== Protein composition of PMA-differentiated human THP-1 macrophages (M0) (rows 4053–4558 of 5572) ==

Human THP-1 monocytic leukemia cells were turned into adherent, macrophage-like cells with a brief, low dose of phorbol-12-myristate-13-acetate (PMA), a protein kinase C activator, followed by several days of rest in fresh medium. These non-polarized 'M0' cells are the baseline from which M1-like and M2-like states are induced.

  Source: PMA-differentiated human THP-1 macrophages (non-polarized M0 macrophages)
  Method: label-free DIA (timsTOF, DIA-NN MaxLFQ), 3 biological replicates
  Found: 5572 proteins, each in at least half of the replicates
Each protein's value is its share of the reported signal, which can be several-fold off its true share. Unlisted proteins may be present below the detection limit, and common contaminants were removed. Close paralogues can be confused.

Gene	Description	Share (ppm)	Detected in
SEZ6L2	Seizure 6-like protein 2	17	3/3
MED27	Mediator of RNA polymerase II transcription subunit 27	17	3/3
KIFBP	KIF-binding protein	17	3/3
EED	Polycomb protein EED	17	3/3
TFCP2	Alpha-globin transcription factor CP2	17	3/3
NABP1	SOSS complex subunit B2	17	3/3
NDC1	Nucleoporin NDC1	17	3/3
SUZ12	Polycomb protein SUZ12	17	3/3
HOMER3	Homer protein homolog 3	17	3/3
GALT	Galactose-1-phosphate uridylyltransferase	17	3/3
COX17	Cytochrome c oxidase copper chaperone	17	3/3
CTDSPL2	CTD small phosphatase-like protein 2	17	3/3
MICAL2	[F-actin]-monooxygenase MICAL2	17	3/3
ZNF281	Zinc finger protein 281	17	3/3
SNX8	Sorting nexin-8	17	3/3
SDAD1	Protein SDA1 homolog	17	3/3
MAEA	E3 ubiquitin-protein transferase MAEA	17	3/3
ITGA4	Integrin alpha-4	17	3/3
BRD3	Bromodomain-containing protein 3	17	3/3
ASCC1	Activating signal cointegrator 1 complex subunit 1	17	3/3
TMTC3	Protein O-mannosyl-transferase TMTC3	17	3/3
VRK3	Serine/threonine-protein kinase VRK3	17	3/3
ZFYVE26	Zinc finger FYVE domain-containing protein 26	16	3/3
SH3PXD2B	SH3 and PX domain-containing protein 2B	16	3/3
ZNRF2	E3 ubiquitin-protein ligase ZNRF2	16	3/3
STRN3	Striatin-3	16	3/3
COL3A1	Collagen alpha-1(III) chain	16	3/3
SNRNP27	U4/U6.U5 small nuclear ribonucleoprotein 27 kDa protein	16	3/3
APAF1	Apoptotic protease-activating factor 1	16	3/3
UGGT2	UDP-glucose:glycoprotein glucosyltransferase 2	16	3/3
KDM4B	Lysine-specific demethylase 4B	16	2/3
COX15	Heme A synthase COX15	16	3/3
MRTFB	Myocardin-related transcription factor B	16	3/3
COPS7A	COP9 signalosome complex subunit 7a	16	3/3
POU2F1	POU domain, class 2, transcription factor 1	16	3/3
PACS1	Phosphofurin acidic cluster sorting protein 1	16	3/3
ALG3	Dol-P-Man:Man(5)GlcNAc(2)-PP-Dol alpha-1,3-mannosyltransferase	16	3/3
TBC1D17	TBC1 domain family member 17	16	3/3
ITPRIP	Inositol 1,4,5-trisphosphate receptor-interacting protein	16	3/3
MBD1	Methyl-CpG-binding domain protein 1	16	3/3
FCF1	rRNA-processing protein FCF1 homolog	16	3/3
FDFT1	Squalene synthase	16	3/3
SLC39A10	Zinc transporter ZIP10	16	3/3
TRAF3IP3	TRAF3-interacting JNK-activating modulator	16	3/3
ATXN2	Ataxin-2	16	3/3
TMEM201	Transmembrane protein 201	16	3/3
SPG11	Spatacsin	16	3/3
PUDP	Pseudouridine-5'-phosphatase	16	3/3
COQ8B	Atypical kinase COQ8B, mitochondrial	16	3/3
TMEM65	Transmembrane protein 65	16	3/3
TFDP1	Transcription factor Dp-1	16	3/3
POLR1E	DNA-directed RNA polymerase I subunit RPA49	16	3/3
DCP1A	mRNA-decapping enzyme 1A	16	3/3
ZC3H7B	Zinc finger CCCH domain-containing protein 7B	16	3/3
ZC3H12D	Probable ribonuclease ZC3H12D	16	3/3
UTP25	U3 small nucleolar RNA-associated protein 25 homolog	16	3/3
ZNF512	Zinc finger protein 512	16	3/3
PAXBP1	PAX3- and PAX7-binding protein 1	16	3/3
MARS2	Methionine--tRNA ligase, mitochondrial	16	3/3
WDR45B	WD repeat domain phosphoinositide-interacting protein 3	16	3/3
POLD3	DNA polymerase delta subunit 3	16	3/3
RNF2	E3 ubiquitin-protein ligase RING2	16	3/3
EIF2D	Eukaryotic translation initiation factor 2D	16	3/3
EEF2K	Eukaryotic elongation factor 2 kinase	16	3/3
FTSJ1	tRNA (cytidine(32)/guanosine(34)-2'-O)-methyltransferase	16	3/3
USP11	Ubiquitin carboxyl-terminal hydrolase 11	16	3/3
MRI1	Methylthioribose-1-phosphate isomerase	16	3/3
SLAIN2	SLAIN motif-containing protein 2	16	3/3
MYEF2	Myelin expression factor 2	16	3/3
WDR74	WD repeat-containing protein 74	16	3/3
MAN2A2	Alpha-mannosidase 2x	16	3/3
PIK3R1	Phosphatidylinositol 3-kinase regulatory subunit alpha	16	3/3
QTRT2	Queuine tRNA-ribosyltransferase accessory subunit 2	16	3/3
PARP4	Protein mono-ADP-ribosyltransferase PARP4	16	3/3
RASSF5	Ras association domain-containing protein 5	16	3/3
ROGDI	Protein rogdi homolog	16	3/3
C1orf50	Uncharacterized protein C1orf50	16	3/3
SLMAP	Sarcolemmal membrane-associated protein	16	3/3
SNX4	Sorting nexin-4	16	3/3
JMJD6	Bifunctional arginine demethylase and lysyl-hydroxylase JMJD6	16	3/3
GTF2H3	General transcription factor IIH subunit 3	16	3/3
PPP4R3B	Serine/threonine-protein phosphatase 4 regulatory subunit 3B	16	3/3
COX19	Cytochrome c oxidase assembly protein COX19	16	3/3
PRCC	Proline-rich protein PRCC	16	3/3
TPMT	Thiopurine S-methyltransferase	16	3/3
AKT2	RAC-beta serine/threonine-protein kinase	16	3/3
YIPF6	Protein YIPF6	16	3/3
HDAC3	Histone deacetylase 3	16	3/3
ROCK2	Rho-associated protein kinase 2	16	3/3
IPO13	Importin-13	16	3/3
CTH	Cystathionine gamma-lyase	16	3/3
MED16	Mediator of RNA polymerase II transcription subunit 16	16	3/3
LRIF1	Ligand-dependent nuclear receptor-interacting factor 1	16	3/3
SP3	Transcription factor Sp3	16	3/3
LRRC8A	Volume-regulated anion channel subunit LRRC8A	16	3/3
RCC1L	RCC1-like G exchanging factor-like protein	16	3/3
CLASP1	CLIP-associating protein 1	16	3/3
LIG3	DNA ligase 3	16	3/3
MRPS14	Small ribosomal subunit protein uS14m	16	3/3
ANAPC5	Anaphase-promoting complex subunit 5	16	3/3
DCUN1D5	DCN1-like protein 5	16	3/3
PIR	Pirin	16	3/3
SMAD4	Mothers against decapentaplegic homolog 4	16	3/3
CDK19	Cyclin-dependent kinase 19	16	3/3
ARID2	AT-rich interactive domain-containing protein 2	16	3/3
DNTTIP1	Deoxynucleotidyltransferase terminal-interacting protein 1	16	3/3
SMPD1	Sphingomyelin phosphodiesterase	16	3/3
MED23	Mediator of RNA polymerase II transcription subunit 23	16	3/3
GOLPH3L	Golgi phosphoprotein 3-like	16	3/3
GCHFR	GTP cyclohydrolase 1 feedback regulatory protein	16	3/3
CBLL1	E3 ubiquitin-protein ligase Hakai	15	3/3
DDX24	ATP-dependent RNA helicase DDX24	15	3/3
MCUR1	Mitochondrial calcium uniporter regulator 1	15	2/3
TDRKH	Tudor and KH domain-containing protein	15	3/3
EXOC8	Exocyst complex component 8	15	3/3
SLC39A3	Zinc transporter ZIP3	15	2/3
ANAPC1	Anaphase-promoting complex subunit 1	15	3/3
CCDC91	Coiled-coil domain-containing protein 91	15	3/3
OVCA2	Esterase OVCA2	15	3/3
GATD1	Glutamine amidotransferase-like class 1 domain-containing protein 1	15	3/3
OTUD4	OTU domain-containing protein 4	15	3/3
RSF1	Remodeling and spacing factor 1	15	3/3
HPS6	BLOC-2 complex member HPS6	15	3/3
FAM20C	Extracellular serine/threonine protein kinase FAM20C	15	3/3
C2orf69	Mitochondrial protein C2orf69	15	2/3
PHF3	PHD finger protein 3	15	3/3
YBEY	Endoribonuclease YbeY	15	3/3
SYNRG	Synergin gamma	15	3/3
TMEM68	DGAT1/2-independent enzyme synthesizing storage lipids	15	3/3
TTC38	Tetratricopeptide repeat protein 38	15	3/3
COMMD5	COMM domain-containing protein 5	15	3/3
P2RY11	P2Y purinoceptor 11	15	3/3
CTPS2	CTP synthase 2	15	3/3
GAMT	Guanidinoacetate N-methyltransferase	15	3/3
TMEM223	Transmembrane protein 223	15	3/3
TXLNG	Gamma-taxilin	15	3/3
BPTF	Nucleosome-remodeling factor subunit BPTF	15	3/3
CHPF2	Chondroitin sulfate glucuronyltransferase	15	3/3
KIAA0319L	Dyslexia-associated protein KIAA0319-like protein	15	3/3
ERC1	ELKS/Rab6-interacting/CAST family member 1	15	3/3
PPP2R5E	Serine/threonine-protein phosphatase 2A 56 kDa regulatory subunit epsilon isoform	15	3/3
POP7	Ribonuclease P protein subunit p20	15	3/3
UTP20	Small subunit processome component 20 homolog	15	3/3
PSD4	PH and SEC7 domain-containing protein 4	15	3/3
RAB43	Ras-related protein Rab-43	15	3/3
MBD3	Methyl-CpG-binding domain protein 3	15	3/3
RPRD1A	Regulation of nuclear pre-mRNA domain-containing protein 1A	15	3/3
PRPSAP1	Phosphoribosyl pyrophosphate synthase-associated protein 1	15	3/3
CDC37L1	Hsp90 co-chaperone Cdc37-like 1	15	3/3
GNA11	Guanine nucleotide-binding protein subunit alpha-11	15	3/3
TRAPPC13	Trafficking protein particle complex subunit 13	15	3/3
C18orf32	UPF0729 protein C18orf32	15	3/3
MPHOSPH10	U3 small nucleolar ribonucleoprotein protein MPP10	15	3/3
RAB23	Ras-related protein Rab-23	15	3/3
PRKAB1	5'-AMP-activated protein kinase subunit beta-1	15	3/3
SLC35E1	Solute carrier family 35 member E1	15	3/3
ARHGEF40	Rho guanine nucleotide exchange factor 40	15	3/3
GGCX	Vitamin K-dependent gamma-carboxylase	15	3/3
NFX1	Transcriptional repressor NF-X1	15	3/3
IKBKB	Inhibitor of nuclear factor kappa-B kinase subunit beta	15	3/3
ITPK1	Inositol-tetrakisphosphate 1-kinase	15	3/3
SPAG7	Sperm-associated antigen 7	15	3/3
ERBIN	Erbin	15	3/3
RBM19	Probable RNA-binding protein 19	15	3/3
ATG4B	Cysteine protease ATG4B	15	3/3
ELL	RNA polymerase II elongation factor ELL	15	3/3
OAS3	2'-5'-oligoadenylate synthase 3	15	3/3
SNX30	Sorting nexin-30	15	3/3
ISCA2	Iron-sulfur cluster assembly 2 homolog, mitochondrial	15	3/3
CD81	CD81 antigen	15	3/3
GTPBP8	GTP-binding protein 8	15	3/3
MCM3AP	Germinal-center associated nuclear protein	15	3/3
DHPS	Deoxyhypusine synthase	15	3/3
MED29	Mediator of RNA polymerase II transcription subunit 29	15	3/3
ACBD5	Acyl-CoA-binding domain-containing protein 5	15	3/3
ZW10	Centromere/kinetochore protein zw10 homolog	15	3/3
ORC2	Origin recognition complex subunit 2	15	3/3
CLEC16A	Protein CLEC16A	15	3/3
RP9	Retinitis pigmentosa 9 protein	15	3/3
MEAF6	Chromatin modification-related protein MEAF6	15	3/3
PPP3CB	Serine/threonine-protein phosphatase 2B catalytic subunit beta isoform	15	3/3
EXD2	Exonuclease 3'-5' domain-containing protein 2	15	3/3
CDC26	Anaphase-promoting complex subunit CDC26	15	3/3
FRYL	Protein furry homolog-like	15	3/3
GCC2	GRIP and coiled-coil domain-containing protein 2	15	3/3
TGFBI	Transforming growth factor-beta-induced protein ig-h3	15	3/3
PAN3	PAN2-PAN3 deadenylation complex subunit PAN3	15	2/3
ARHGEF18	Rho guanine nucleotide exchange factor 18	15	3/3
ANKMY2	Ankyrin repeat and MYND domain-containing protein 2	15	3/3
PRKCA	Protein kinase C alpha type	15	3/3
PLXNC1	Plexin-C1	15	3/3
USP46	Ubiquitin carboxyl-terminal hydrolase 46	15	3/3
RNF20	E3 ubiquitin-protein ligase BRE1A	15	3/3
GPR108	Protein GPR108	15	3/3
MPHOSPH8	M-phase phosphoprotein 8	15	3/3
BTAF1	TATA-binding protein-associated factor 172	15	3/3
SLFN5	Schlafen family member 5	15	3/3
UBA7	Ubiquitin-like modifier-activating enzyme 7	15	3/3
MED24	Mediator of RNA polymerase II transcription subunit 24	15	3/3
BAZ2A	Bromodomain adjacent to zinc finger domain protein 2A	15	3/3
MRC2	C-type mannose receptor 2	15	3/3
METTL16	RNA N(6)-adenosine-methyltransferase METTL16	15	3/3
MMTAG2	Multiple myeloma tumor-associated protein 2	15	2/3
PNPLA8	Calcium-independent phospholipase A2-gamma	15	3/3
ITCH	E3 ubiquitin-protein ligase Itchy homolog	15	3/3
SUGP1	SURP and G-patch domain-containing protein 1	15	3/3
MED14	Mediator of RNA polymerase II transcription subunit 14	15	3/3
YIPF1	Protein YIPF1	15	3/3
POP4	Ribonuclease P protein subunit p29	15	3/3
PDSS2	All trans-polyprenyl-diphosphate synthase PDSS2	15	3/3
SORT1	Sortilin	15	3/3
SMAD2	Mothers against decapentaplegic homolog 2	15	3/3
GMDS	GDP-mannose 4,6 dehydratase	15	3/3
ORC4	Origin recognition complex subunit 4	15	3/3
COG3	Conserved oligomeric Golgi complex subunit 3	15	3/3
RBM27	RNA-binding protein 27	15	3/3
RBBP6	E3 ubiquitin-protein ligase RBBP6	15	3/3
TCF25	Ribosome quality control complex subunit TCF25	15	3/3
MOB2	MOB kinase activator 2	15	3/3
PDE6D	Retinal rod rhodopsin-sensitive cGMP 3',5'-cyclic phosphodiesterase subunit delta	15	3/3
TUBGCP4	Gamma-tubulin complex component 4	15	3/3
TPCN1	Two pore channel protein 1	15	3/3
PHC2	Polyhomeotic-like protein 2	15	3/3
NUDT1	Oxidized purine nucleoside triphosphate hydrolase	15	3/3
ARMH3	Armadillo-like helical domain-containing protein 3	15	3/3
ENOSF1	Mitochondrial enolase superfamily member 1	15	3/3
SMC2	Structural maintenance of chromosomes protein 2	14	3/3
C6orf47	Uncharacterized protein C6orf47	14	3/3
NOP14	Nucleolar protein 14	14	3/3
NACC1	Nucleus accumbens-associated protein 1	14	3/3
ATM	Serine-protein kinase ATM	14	3/3
ELOA	Elongin-A	14	3/3
DHX35	Probable ATP-dependent RNA helicase DHX35	14	3/3
TBC1D22A	TBC1 domain family member 22A	14	3/3
TMF1	TATA element modulatory factor	14	3/3
MCRIP1	Mapk-regulated corepressor-interacting protein 1	14	3/3
NOP53	Ribosome biogenesis protein NOP53	14	3/3
STEEP1	STING ER exit protein	14	3/3
DDX31	ATP-dependent DNA helicase DDX31	14	3/3
VAV3	Guanine nucleotide exchange factor VAV3	14	3/3
STRN4	Striatin-4	14	3/3
MVB12A	Multivesicular body subunit 12A	14	3/3
ATRX	Transcriptional regulator ATRX	14	3/3
GADD45GIP1	Large ribosomal subunit protein mL64	14	3/3
MED1	Mediator of RNA polymerase II transcription subunit 1	14	3/3
ARMC10	Armadillo repeat-containing protein 10	14	3/3
GFM2	Ribosome-releasing factor 2, mitochondrial	14	3/3
CUL9	Cullin-9	14	2/3
SLC12A4	Solute carrier family 12 member 4	14	3/3
NOP9	Nucleolar protein 9	14	3/3
CPNE8	Copine-8	14	3/3
NT5C3A	Cytosolic 5'-nucleotidase 3A	14	3/3
F8A1	40-kDa huntingtin-associated protein	14	3/3
BLOC1S5	Biogenesis of lysosome-related organelles complex 1 subunit 5	14	3/3
DCAF1	DDB1- and CUL4-associated factor 1	14	3/3
AP1S1	AP-1 complex subunit sigma-1A	14	3/3
EYA3	Protein phosphatase EYA3	14	3/3
GEMIN4	Gem-associated protein 4	14	3/3
UBQLN2	Ubiquilin-2	14	3/3
IGFLR1	IGF-like family receptor 1	14	3/3
DNAJB14	DnaJ homolog subfamily B member 14	14	3/3
LAMC1	Laminin subunit gamma-1	14	3/3
ADISSP	Adipose-secreted signaling protein	14	3/3
KDM2A	Lysine-specific demethylase 2A	14	3/3
MLH1	DNA mismatch repair protein Mlh1	14	3/3
CYBA	Cytochrome b-245 light chain	14	3/3
KRAS	GTPase KRas	14	3/3
PNO1	RNA-binding protein PNO1	14	2/3
HAUS6	HAUS augmin-like complex subunit 6	14	3/3
GUK1	Guanylate kinase	14	3/3
NAA30	N-alpha-acetyltransferase 30	14	3/3
TMED8	Protein TMED8	14	3/3
AFG2A	ATPase family gene 2 protein homolog A	14	3/3
RMND5A	E3 ubiquitin-protein transferase RMND5A	14	3/3
AKT1S1	Proline-rich AKT1 substrate 1	14	3/3
BRK1	Protein BRICK1	14	3/3
TLR2	Toll-like receptor 2	14	3/3
ABHD17B	Alpha/beta hydrolase domain-containing protein 17B	14	3/3
USP47	Ubiquitin carboxyl-terminal hydrolase 47	14	3/3
TAF6	Transcription initiation factor TFIID subunit 6	14	3/3
SUN1	SUN domain-containing protein 1	14	3/3
PAPSS2	Bifunctional 3'-phosphoadenosine 5'-phosphosulfate synthase 2	14	3/3
GNPDA2	Glucosamine-6-phosphate deaminase 2	14	3/3
SP1	Transcription factor Sp1	14	3/3
GSDME	Gasdermin-E	14	3/3
NKAP	NF-kappa-B-activating protein	14	3/3
SRPK2	SRSF protein kinase 2	14	3/3
SEC11C	Signal peptidase complex catalytic subunit SEC11C	14	2/3
COMMD6	COMM domain-containing protein 6	14	3/3
DHX37	Probable ATP-dependent RNA helicase DHX37	14	3/3
PTPRA	Receptor-type tyrosine-protein phosphatase alpha	14	3/3
TAF7	Transcription initiation factor TFIID subunit 7	14	3/3
TERF2	Telomeric repeat-binding factor 2	14	3/3
SPART	Spartin	14	3/3
RTN4IP1	NAD(P)H oxidoreductase RTN4IP1, mitochondrial	14	3/3
HMG20A	High mobility group protein 20A	14	3/3
UCKL1	Uridine-cytidine kinase-like 1	14	3/3
KDELR2	ER lumen protein-retaining receptor 2	14	3/3
RBKS	Ribokinase	14	3/3
SLC26A6	Solute carrier family 26 member 6	14	3/3
STARD3	StAR-related lipid transfer protein 3	14	3/3
MTA1	Metastasis-associated protein MTA1	14	3/3
FYCO1	FYVE and coiled-coil domain-containing protein 1	14	3/3
ZZEF1	Zinc finger ZZ-type and EF-hand domain-containing protein 1	14	3/3
QRSL1	Glutamyl-tRNA(Gln) amidotransferase subunit A, mitochondrial	14	3/3
SPRYD3	SPRY domain-containing protein 3	14	3/3
IL16	Pro-interleukin-16	14	3/3
SNX14	Sorting nexin-14	14	3/3
ARHGAP10	Rho GTPase-activating protein 10	14	3/3
ACTR1B	Beta-centractin	14	3/3
HECTD3	E3 ubiquitin-protein ligase HECTD3	14	3/3
WDR6	tRNA (34-2'-O)-methyltransferase regulator WDR6	14	3/3
CARD6	Caspase recruitment domain-containing protein 6	14	3/3
MTFR1L	Mitochondrial fission regulator 1-like	14	3/3
DHX36	ATP-dependent DNA/RNA helicase DHX36	14	3/3
STK38L	Serine/threonine-protein kinase 38-like	14	3/3
ADGRE2	Adhesion G protein-coupled receptor E2	14	3/3
FBXL12	F-box/LRR-repeat protein 12	14	2/3
PELO	Protein pelota homolog	14	3/3
BUD23	18S rRNA (guanine-N(7))-methyltransferase	14	3/3
WAC	WW domain-containing adapter protein with coiled-coil	14	3/3
SNIP1	Smad nuclear-interacting protein 1	14	3/3
CD4	T-cell surface glycoprotein CD4	14	3/3
AOC1	Diamine oxidase [copper-containing]	14	3/3
EP400	E1A-binding protein p400	14	3/3
PCF11	Pre-mRNA cleavage complex 2 protein Pcf11	14	3/3
ZNF24	Zinc finger protein 24	14	3/3
PFKM	ATP-dependent 6-phosphofructokinase, muscle type	14	3/3
BICD2	Protein bicaudal D homolog 2	14	3/3
WDR46	WD repeat-containing protein 46	14	3/3
TRIAP1	TP53-regulated inhibitor of apoptosis 1	14	3/3
NCF1	Neutrophil cytosol factor 1	14	3/3
GPAT4	Glycerol-3-phosphate acyltransferase 4	14	3/3
LYST	Lysosomal-trafficking regulator	14	2/3
CKB	Creatine kinase B-type	14	3/3
RNASEH2C	Ribonuclease H2 subunit C	14	3/3
SMIM8	Small integral membrane protein 8	14	2/3
ZMYM2	Zinc finger MYM-type protein 2	14	3/3
MAN1C1	Mannosyl-oligosaccharide 1,2-alpha-mannosidase IC	14	3/3
GXYLT1	Glucoside xylosyltransferase 1	14	3/3
AIG1	Androgen-induced gene 1 protein	14	2/3
GTPBP10	GTP-binding protein 10	14	3/3
NGDN	Neuroguidin	14	3/3
ERO1B	ERO1-like protein beta	14	3/3
RNF170	E3 ubiquitin-protein ligase RNF170	13	3/3
GNPNAT1	Glucosamine 6-phosphate N-acetyltransferase	13	3/3
TAPT1	Transmembrane anterior posterior transformation protein 1 homolog	13	3/3
TMEM209	Transmembrane protein 209	13	3/3
CCNC	Cyclin-C	13	3/3
RASAL3	RAS protein activator like-3	13	3/3
NCDN	Neurochondrin	13	3/3
URB2	Unhealthy ribosome biogenesis protein 2 homolog	13	3/3
AKAP9	A-kinase anchor protein 9	13	3/3
TKFC	Triokinase/FMN cyclase	13	3/3
GIT1	ARF GTPase-activating protein GIT1	13	3/3
PPP1R3D	Protein phosphatase 1 regulatory subunit 3D	13	3/3
SDE2	Splicing regulator SDE2	13	3/3
SHKBP1	SH3KBP1-binding protein 1	13	3/3
ECSIT	Evolutionarily conserved signaling intermediate in Toll pathway, mitochondrial	13	3/3
LAS1L	Ribosomal biogenesis protein LAS1L	13	3/3
SPIN1	Spindlin-1	13	3/3
TXNRD3	Thioredoxin reductase 3	13	2/3
MAPK9	Mitogen-activated protein kinase 9	13	2/3
FNDC3B	Fibronectin type III domain-containing protein 3B	13	3/3
OCRL	Inositol polyphosphate 5-phosphatase OCRL	13	3/3
MACROD1	ADP-ribose glycohydrolase MACROD1	13	3/3
TRMT11	tRNA (guanine(10)-N(2))-methyltransferase TRMT11	13	3/3
JMJD1C	Probable JmjC domain-containing histone demethylation protein 2C	13	2/3
CASP10	Caspase-10	13	2/3
PTPRO	Receptor-type tyrosine-protein phosphatase O	13	3/3
RNF181	E3 ubiquitin-protein ligase RNF181	13	3/3
RFX5	DNA-binding protein RFX5	13	3/3
LIG1	DNA ligase 1	13	3/3
UBE3C	Ubiquitin-protein ligase E3C	13	3/3
HAUS5	HAUS augmin-like complex subunit 5	13	3/3
REEP3	Receptor expression-enhancing protein 3	13	3/3
TMEM181	Transmembrane protein 181	13	3/3
P2RX7	P2X purinoceptor 7	13	3/3
ZFP36L2	mRNA decay activator protein ZFP36L2	13	3/3
METTL14	N(6)-adenosine-methyltransferase non-catalytic subunit METTL14	13	3/3
POLR3F	DNA-directed RNA polymerase III subunit RPC6	13	3/3
VSIR	V-type immunoglobulin domain-containing suppressor of T-cell activation	13	3/3
WDR37	WD repeat-containing protein 37	13	3/3
GPALPP1	GPALPP motifs-containing protein 1	13	3/3
STAU2	Double-stranded RNA-binding protein Staufen homolog 2	13	3/3
MCL1	Induced myeloid leukemia cell differentiation protein Mcl-1	13	3/3
MAX	Protein max	13	3/3
TARBP2	RISC-loading complex subunit TARBP2	13	3/3
NKTR	NK-tumor recognition protein	13	3/3
CDC42BPB	Serine/threonine-protein kinase MRCK beta	13	3/3
CXXC1	CXXC-type zinc finger protein 1	13	3/3
METTL5	rRNA N(6)-adenosine-methyltransferase METTL5	13	3/3
XYLB	Xylulose kinase	13	3/3
SLC37A4	Glucose-6-phosphate exchanger SLC37A4	13	3/3
ESF1	ESF1 homolog	13	3/3
PPP1R2	Protein phosphatase inhibitor 2	13	3/3
UTP23	rRNA-processing protein UTP23 homolog	13	3/3
MPO	Myeloperoxidase	13	3/3
SPATA13	Spermatogenesis-associated protein 13	13	3/3
ATXN3	Ataxin-3	13	3/3
CYLD	Ubiquitin carboxyl-terminal hydrolase CYLD	13	3/3
RFLNB	Refilin-B	13	3/3
THUMPD3	tRNA (guanine(6)-N(2))-methyltransferase THUMP3	13	3/3
NGLY1	Peptide-N(4)-(N-acetyl-beta-glucosaminyl)asparagine amidase	13	2/3
MILR1	Allergin-1	13	3/3
SPATS2L	SPATS2-like protein	13	3/3
NUDT4	Diphosphoinositol polyphosphate phosphohydrolase 2	13	3/3
MAPRE2	Microtubule-associated protein RP/EB family member 2	13	3/3
MAFG	Transcription factor MafG	13	3/3
SCFD2	Sec1 family domain-containing protein 2	13	3/3
SRFBP1	Serum response factor-binding protein 1	13	3/3
FAM98A	Protein FAM98A	13	3/3
SLC9A6	Sodium/hydrogen exchanger 6	13	3/3
PEX13	Peroxisomal membrane protein PEX13	13	3/3
IMP3	U3 small nucleolar ribonucleoprotein protein IMP3	13	3/3
MTR	Methionine synthase	13	3/3
CLN8	Protein CLN8	13	3/3
IRF5	Interferon regulatory factor 5	13	3/3
PACC1	Proton-activated chloride channel	13	3/3
HAAO	3-hydroxyanthranilate 3,4-dioxygenase	13	3/3
CD93	Complement component C1q receptor	13	2/3
KCNN4	Intermediate conductance calcium-activated potassium channel protein 4	13	3/3
LY75	Lymphocyte antigen 75	13	3/3
PPP2R5A	Serine/threonine-protein phosphatase 2A 56 kDa regulatory subunit alpha isoform	13	3/3
LLPH	Protein LLP homolog	13	3/3
PLEKHA2	Pleckstrin homology domain-containing family A member 2	13	3/3
C2CD5	C2 domain-containing protein 5	13	3/3
MUL1	Mitochondrial ubiquitin ligase activator of NFKB 1	13	3/3
YEATS4	YEATS domain-containing protein 4	13	3/3
MTMR12	Myotubularin-related protein 12	13	3/3
FAM107B	Protein FAM107B	13	3/3
VPS72	Vacuolar protein sorting-associated protein 72 homolog	13	3/3
RREB1	Ras-responsive element-binding protein 1	13	3/3
PPP1R14B	Protein phosphatase 1 regulatory subunit 14B	13	3/3
L3HYPDH	Trans-3-hydroxy-L-proline dehydratase	13	3/3
FN3K	Fructosamine-3-kinase	13	3/3
GABARAPL1	Gamma-aminobutyric acid receptor-associated protein-like 1	13	3/3
YPEL5	Protein yippee-like 5	13	3/3
UNG	Uracil-DNA glycosylase	13	3/3
GSDMD	Gasdermin-D	13	3/3
ITPR3	Inositol 1,4,5-trisphosphate-gated calcium channel ITPR3	13	3/3
CCDC88A	Girdin	13	3/3
PPM1H	Protein phosphatase 1H	13	3/3
DCP2	m7GpppN-mRNA hydrolase	13	3/3
ABCC4	ATP-binding cassette sub-family C member 4	13	3/3
TRIM38	E3 ubiquitin-protein ligase TRIM38	13	3/3
RETREG2	Reticulophagy regulator 2	13	3/3
CDKN1B	Cyclin-dependent kinase inhibitor 1B	13	3/3
HERC2	E3 ubiquitin-protein ligase HERC2	13	3/3
TRAFD1	TRAF-type zinc finger domain-containing protein 1	13	3/3
SGTB	Small glutamine-rich tetratricopeptide repeat-containing protein beta	13	3/3
ITSN1	Intersectin-1	13	3/3
MED25	Mediator of RNA polymerase II transcription subunit 25	13	3/3
BLOC1S2	Biogenesis of lysosome-related organelles complex 1 subunit 2	13	3/3
EIF1AD	Probable RNA-binding protein EIF1AD	13	3/3
ANKRD17	Ankyrin repeat domain-containing protein 17	13	3/3
DTD1	D-aminoacyl-tRNA deacylase 1	13	3/3
ERCC1	DNA excision repair protein ERCC-1	13	3/3
GALNT6	Polypeptide N-acetylgalactosaminyltransferase 6	13	3/3
ATRN	Attractin	13	3/3
TMEM165	Putative divalent cation/proton antiporter TMEM165	13	3/3
ZDHHC13	Palmitoyltransferase ZDHHC13	13	3/3
TGFBR1	TGF-beta receptor type-1	13	2/3
SMG1	Serine/threonine-protein kinase SMG1	13	3/3
C1QC	Complement C1q subcomponent subunit C	13	3/3
JUN	Transcription factor Jun	13	3/3
VPS8	Vacuolar protein sorting-associated protein 8 homolog	13	3/3
SLC25A25	Mitochondrial adenyl nucleotide antiporter SLC25A25	13	3/3
SH3GLB2	Endophilin-B2	13	3/3
SCD	Stearoyl-CoA desaturase	13	2/3
SLC49A4	Solute carrier family 49 member 4	13	3/3
RABAC1	Prenylated Rab acceptor protein 1	13	3/3
GIMAP5	GTPase IMAP family member 5	13	3/3
LILRB4	Leukocyte immunoglobulin-like receptor subfamily B member 4	13	3/3
UBR1	E3 ubiquitin-protein ligase UBR1	12	3/3
SZRD1	SUZ RNA-binding domain-containing	12	3/3
SMG9	Nonsense-mediated mRNA decay factor SMG9	12	3/3
TOP3B	DNA topoisomerase 3-beta-1	12	3/3
PEX1	Peroxisomal ATPase PEX1	12	3/3
LPCAT1	Lysophosphatidylcholine acyltransferase 1	12	3/3
NUDT16	U8 snoRNA-decapping enzyme	12	2/3
COL1A2	Collagen alpha-2(I) chain	12	3/3
MAP2K3	Dual specificity mitogen-activated protein kinase kinase 3	12	3/3
GLE1	mRNA export factor GLE1	12	2/3
ERCC5	DNA excision repair protein ERCC-5	12	3/3
MAP4K4	Mitogen-activated protein kinase kinase kinase kinase 4	12	3/3
TSPAN14	Tetraspanin-14	12	3/3
CDK13	Cyclin-dependent kinase 13	12	3/3
LSM14B	Protein LSM14 homolog B	12	3/3
ALDH1B1	Aldehyde dehydrogenase X, mitochondrial	12	3/3
PBRM1	Protein polybromo-1	12	3/3
JAK1	Tyrosine-protein kinase JAK1	12	3/3
PUS7	Pseudouridylate synthase 7 homolog	12	3/3
PPP2CB	Serine/threonine-protein phosphatase 2A catalytic subunit beta isoform	12	3/3
CAP2	Adenylyl cyclase-associated protein 2	12	3/3
HPF1	Histone PARylation factor 1	12	3/3
ADPRH	ADP-ribosylhydrolase ARH1	12	3/3
DNLZ	DNL-type zinc finger protein	12	3/3
XIAP	E3 ubiquitin-protein ligase XIAP	12	3/3
GPATCH8	G patch domain-containing protein 8	12	3/3
VCPIP1	Deubiquitinating protein VCPIP1	12	3/3
USF2	Upstream stimulatory factor 2	12	3/3
ZNF687	Zinc finger protein 687	12	3/3
PRMT3	Protein arginine N-methyltransferase 3	12	3/3
SRXN1	Sulfiredoxin-1	12	3/3
SLC25A51	Mitochondrial nicotinamide adenine dinucleotide transporter SLC25A51	12	3/3